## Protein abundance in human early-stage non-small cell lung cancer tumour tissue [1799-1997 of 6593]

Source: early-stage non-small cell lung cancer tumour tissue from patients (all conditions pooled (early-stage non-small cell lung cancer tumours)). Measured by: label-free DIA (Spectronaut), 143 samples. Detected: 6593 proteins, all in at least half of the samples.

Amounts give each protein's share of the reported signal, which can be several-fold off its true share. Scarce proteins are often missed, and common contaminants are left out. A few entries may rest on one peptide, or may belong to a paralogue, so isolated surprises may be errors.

gene	protein_id	description	share (ppm)
CLPTM1L	Q96KA5	Lipid scramblase CLPTM1L	47
PVR	P15151	Poliovirus receptor	47
SCRIB	Q14160	Protein scribble homolog	46
NDUFB3	O43676	NADH dehydrogenase [ubiquinone] 1 beta subcomplex subunit 3	46
UBA7	P41226	Ubiquitin-like modifier-activating enzyme 7	46
CARS2	Q9HA77	Probable cysteine--tRNA ligase, mitochondrial	46
NDUFA2	O43678	NADH dehydrogenase [ubiquinone] 1 alpha subcomplex subunit 2	46
MYL9	P24844	Myosin regulatory light polypeptide 9	46
KDM6B	O15054	Lysine-specific demethylase 6B	46
COPS8	Q99627	COP9 signalosome complex subunit 8	46
SEC62	Q99442	Translocation protein SEC62	46
SRP54	P61011	Signal recognition particle subunit SRP54	46
UCHL3	P15374	Ubiquitin carboxyl-terminal hydrolase isozyme L3	46
XPOT	O43592	Exportin-T	46
UROD	P06132	Uroporphyrinogen decarboxylase	46
KIF1C	O43896	Kinesin-like protein KIF1C	46
SIAE	Q9HAT2	Sialate O-acetylesterase	46
APH1A	Q96BI3	Gamma-secretase subunit APH-1A	46
RPLP1	P05386	Large ribosomal subunit protein P1	46
ARF5	P84085	ADP-ribosylation factor 5	46
LAMTOR2	Q9Y2Q5	Ragulator complex protein LAMTOR2	46
MAPK14	Q16539	Mitogen-activated protein kinase 14	46
ATAD3B	Q5T9A4	ATPase family AAA domain-containing protein 3B	46
DNM1L	O00429	Dynamin-1-like protein	46
MMUT	P22033	Methylmalonyl-CoA mutase, mitochondrial	45
GOLPH3	Q9H4A6	Golgi phosphoprotein 3	45
IGHV1-45	A0A0A0MS14	Immunoglobulin heavy variable 1-45	45
CHMP1B	Q7LBR1	Charged multivesicular body protein 1b	45
IGF2R	P11717	Cation-independent mannose-6-phosphate receptor	45
SELENOH	Q8IZQ5	Selenoprotein H	45
SEL1L	Q9UBV2	Protein sel-1 homolog 1	45
MPI	P34949	Mannose-6-phosphate isomerase	45
AKAP12	Q02952	A-kinase anchor protein 12	45
ATP5F1E	P56381	ATP synthase F(1) complex subunit epsilon, mitochondrial	45
TMEM165	Q9HC07	Putative divalent cation/proton antiporter TMEM165	45
ATP6V0A1	Q93050	V-type proton ATPase 116 kDa subunit a 1	45
COASY	Q13057	Bifunctional coenzyme A synthase	45
OSGEP	Q9NPF4	tRNA N6-adenosine threonylcarbamoyltransferase	45
SDAD1	Q9NVU7	Protein SDA1 homolog	45
IGKV2-30	P06310	Immunoglobulin kappa variable 2-30	45
RAD23A	P54725	UV excision repair protein RAD23 homolog A	45
MEX3A	A1L020	RNA-binding protein MEX3A	45
NUP93	Q8N1F7	Nuclear pore complex protein Nup93	45
RAB8A	P61006	Ras-related protein Rab-8A	45
NCF1	P14598	Neutrophil cytosol factor 1	45
ABCF1	Q8NE71	ATP-binding cassette sub-family F member 1	45
ENG	P17813	Endoglin	45
C1R	ENSG00000159403.15	complement C1r	45
MIEN1	Q9BRT3	Migration and invasion enhancer 1	45
TAF5	Q15542	Transcription initiation factor TFIID subunit 5	44
MYO1G	B0I1T2	Unconventional myosin-Ig	44
GCLC	P48506	Glutamate--cysteine ligase catalytic subunit	44
PABPC1	P11940	Polyadenylate-binding protein 1	44
HK3	P52790	Hexokinase-3	44
VPS29	Q9UBQ0	Vacuolar protein sorting-associated protein 29	44
NAA10	P41227	N-alpha-acetyltransferase 10	44
UACA	Q9BZF9	Uveal autoantigen with coiled-coil domains and ankyrin repeats	44
RAP2B	P61225	Ras-related protein Rap-2b	44
LRG1	P02750	Leucine-rich alpha-2-glycoprotein	44
CNBP	P62633	CCHC-type zinc finger nucleic acid binding protein	44
SAFB	Q15424	Scaffold attachment factor B1	44
VWF	P04275	von Willebrand factor	44
CAMK2D	Q13557	Calcium/calmodulin-dependent protein kinase type II subunit delta	44
PLS1	Q14651	Plastin-1	44
PTGR2	Q8N8N7	Prostaglandin reductase 2	44
BCL10	O95999	B-cell lymphoma/leukemia 10	44
BCL2L15	Q5TBC7	Bcl-2-like protein 15	44
NUDT21	O43809	Cleavage and polyadenylation specificity factor subunit 5	44
DCTN3	O75935	Dynactin subunit 3	44
COPG2	Q9UBF2	Coatomer subunit gamma-2	44
EXOC4	Q96A65	Exocyst complex component 4	44
DYNC1LI1	Q9Y6G9	Cytoplasmic dynein 1 light intermediate chain 1	44
IFI35	P80217	Interferon-induced 35 kDa protein	44
SNX17	Q15036	Sorting nexin-17	43
GATA6	Q92908	Transcription factor GATA-6	43
MRPL38	Q96DV4	Large ribosomal subunit protein mL38	43
CSRP2	Q16527	Cysteine and glycine-rich protein 2	43
SNRPB/SNRPN	P14678	Small nuclear ribonucleoprotein-associated proteins B and B'	43
IGHV3-7	P01780	Immunoglobulin heavy variable 3-7	43
MMP14	P50281	Matrix metalloproteinase-14	43
PELO	Q9BRX2	Protein pelota homolog	43
ATP13A1	Q9HD20	Endoplasmic reticulum transmembrane helix translocase	43
CCDC47	Q96A33	PAT complex subunit CCDC47	43
HTATIP2	Q9BUP3	Protein HTATIP2	43
GLG1	Q92896	Golgi apparatus protein 1	43
CNOT6L	Q96LI5	CCR4-NOT transcription complex subunit 6-like	43
VILL	O15195	Villin-like protein	43
TMEM97	Q5BJF2	Sigma intracellular receptor 2	43
CST3	P01034	Cystatin-C	43
DNAJC11	Q9NVH1	DnaJ homolog subfamily C member 11	43
TRAPPC3	O43617	Trafficking protein particle complex subunit 3	43
MYO1D	O94832	Unconventional myosin-Id	43
GOLM2	Q6P4E1	Protein GOLM2	43
LSS	P48449	Lanosterol synthase	43
METAP2	P50579	Methionine aminopeptidase 2	43
UQCRFS1	P47985	Cytochrome b-c1 complex subunit Rieske, mitochondrial	43
CHP1	Q99653	Calcineurin B homologous protein 1	43
TPRG1	Q6ZUI0	Tumor protein p63-regulated gene 1 protein	43
PPAN	Q9NQ55	Suppressor of SWI4 1 homolog	43
ARFGAP2	Q8N6H7	ADP-ribosylation factor GTPase-activating protein 2	43
BCKDHA	P12694	2-oxoisovalerate dehydrogenase subunit alpha, mitochondrial	43
SH3KBP1	Q96B97	SH3 domain-containing kinase-binding protein 1	43
YKT6	O15498	Synaptobrevin homolog YKT6	43
MAOB	P27338	Amine oxidase [flavin-containing] B	43
MPST	P25325	3-mercaptopyruvate sulfurtransferase	42
PRPF3	O43395	U4/U6 small nuclear ribonucleoprotein Prp3	42
BPNT2	Q9NX62	Golgi-resident adenosine 3',5'-bisphosphate 3'-phosphatase	42
OR4C11	Q6IEV9	Olfactory receptor 4C11	42
GINS1	Q14691	DNA replication complex GINS protein PSF1	42
CYCS	P99999	Cytochrome c	42
TFAP2C	Q92754	Transcription factor AP-2 gamma	42
JTB	O76095	Protein JTB	42
PPAT	Q06203	Amidophosphoribosyltransferase	42
TIMP1	P01033	Metalloproteinase inhibitor 1	42
IRGQ	Q8WZA9	Immunity-related GTPase family Q protein	42
RBM22	Q9NW64	Pre-mRNA-splicing factor RBM22	42
RANGAP1	P46060	Ran GTPase-activating protein 1	42
LRRC57	Q8N9N7	Leucine-rich repeat-containing protein 57	42
ATAD3A	Q9NVI7	ATPase family AAA domain-containing protein 3A	42
ADAM10	O14672	Disintegrin and metalloproteinase domain-containing protein 10	42
NPLOC4	Q8TAT6	Nuclear protein localization protein 4 homolog	42
SRP72	O76094	Signal recognition particle subunit SRP72	42
LYN	P07948	Tyrosine-protein kinase Lyn	42
GIPC2	Q8TF65	PDZ domain-containing protein GIPC2	42
PC	P11498	Pyruvate carboxylase, mitochondrial	42
AGA	P20933	N(4)-(beta-N-acetylglucosaminyl)-L-asparaginase	42
GLA	P06280	Alpha-galactosidase A	42
RPA2	P15927	Replication protein A 32 kDa subunit	42
TMEM123	Q8N131	Porimin	42
MTPN	P58546	Myotrophin	42
EFEMP2	O95967	EGF-containing fibulin-like extracellular matrix protein 2	42
LACTB2	Q53H82	Endoribonuclease LACTB2	42
SYNGR2	O43760	Synaptogyrin-2	41
GNPNAT1	Q96EK6	Glucosamine 6-phosphate N-acetyltransferase	41
DKC1	O60832	H/ACA ribonucleoprotein complex subunit DKC1	41
SYNPO2	Q9UMS6	Synaptopodin-2	41
ERLEC1	Q96DZ1	Endoplasmic reticulum lectin 1	41
GGCT	O75223	Gamma-glutamylcyclotransferase	41
CD55	P08174	Complement decay-accelerating factor	41
THUMPD1	Q9NXG2	THUMP domain-containing protein 1	41
C7	P10643	Complement component C7	41
CHLSN	Q9BRJ6	Protein cholesin	41
SMC2	O95347	Structural maintenance of chromosomes protein 2	41
MTHFD1L	Q6UB35	Monofunctional C1-tetrahydrofolate synthase, mitochondrial	41
HMGA2	P52926	High mobility group protein HMGI-C	41
PICALM	Q13492	Phosphatidylinositol-binding clathrin assembly protein	41
NLN	Q9BYT8	Neurolysin, mitochondrial	41
SNAP23	O00161	Synaptosomal-associated protein 23	41
MKX	Q8IYA7	Homeobox protein Mohawk	41
CCDC168	Q8NDH2	Leucine-rich repeat transmembrane protein CCDC168	41
RUFY1	Q96T51	RUN and FYVE domain-containing protein 1	41
GSTZ1	O43708	Maleylacetoacetate isomerase	41
NCK1	P16333	SH2/SH3 adapter protein NCK1	41
NHLRC2	Q8NBF2	NHL repeat-containing protein 2	41
NUP107	P57740	Nuclear pore complex protein Nup107	41
CYSTM1	Q9H1C7	Cysteine-rich and transmembrane domain-containing protein 1	41
TCN1	P20061	Transcobalamin-1	41
IGKV2-24/IGKV2D-24	A0A0C4DH68	Immunoglobulin kappa variable 2-24	41
AGPS	O00116	Alkyldihydroxyacetonephosphate synthase, peroxisomal	41
ESRP1	Q6NXG1	Epithelial splicing regulatory protein 1	41
PFAS	O15067	Phosphoribosylformylglycinamidine synthase	41
NUP85	Q9BW27	Nuclear pore complex protein Nup85	40
HSPB6	O14558	Heat shock protein beta-6	40
MRPS6	P82932	Small ribosomal subunit protein bS6m	40
GATD1	Q8NB37	Glutamine amidotransferase-like class 1 domain-containing protein 1	40
TMCO1	Q9UM00	Calcium load-activated calcium channel	40
AGPAT2	O15120	1-acyl-sn-glycerol-3-phosphate acyltransferase beta	40
SH3GLB2	Q9NR46	Endophilin-B2	40
RBM17	Q96I25	Splicing factor 45	40
SEC23B	Q15437	Protein transport protein Sec23B	40
HDGFL3	Q9Y3E1	Hepatoma-derived growth factor-related protein 3	40
LHPP	Q9H008	Phospholysine phosphohistidine inorganic pyrophosphate phosphatase	40
CENPF	P49454	Centromere protein F	40
HPGD	P15428	15-hydroxyprostaglandin dehydrogenase [NAD(+)]	40
CPPED1	Q9BRF8	Serine/threonine-protein phosphatase CPPED1	40
LAMC2	Q13753	Laminin subunit gamma-2	40
UFD1	Q92890	Ubiquitin recognition factor in ER-associated degradation protein 1	40
SGPL1	O95470	Sphingosine-1-phosphate lyase 1	40
CAPS	Q13938	Calcyphosin	40
RIC8A	Q9NPQ8	Chaperone Ric-8A	40
TP53I3	Q53FA7	Quinone oxidoreductase PIG3	40
CYP20A1	Q6UW02	Cytochrome P450 20A1	40
TBCD	Q9BTW9	Tubulin-specific chaperone D	40
STK39	Q9UEW8	STE20/SPS1-related proline-alanine-rich protein kinase	40
PQBP1	O60828	Polyglutamine-binding protein 1	40
COL7A1	Q02388	Collagen alpha-1(VII) chain	40
HEBP1	Q9NRV9	Heme-binding protein 1	40
SH3GL1	Q99961	Endophilin-A2	39
DPY19L1	Q2PZI1	Protein C-mannosyl-transferase DPY19L1	39
RAD21	O60216	Double-strand-break repair protein rad21 homolog	39
IGHV6-1	A0A0B4J1U7	Immunoglobulin heavy variable 6-1	39
CHL1	O00533	Neural cell adhesion molecule L1-like protein	39
PPP1R18	Q6NYC8	Phostensin	39
CD40	P25942	Tumor necrosis factor receptor superfamily member 5	39
PLGRKT	Q9HBL7	Plasminogen receptor (KT)	39
IGF2BP1	Q9NZI8	Insulin-like growth factor 2 mRNA-binding protein 1	39
ODAD2	Q5T2S8	Outer dynein arm-docking complex subunit 2	39
DCPS	Q96C86	m7GpppX diphosphatase	39
POLR2E	P19388	DNA-directed RNA polymerases I, II, and III subunit RPABC1	39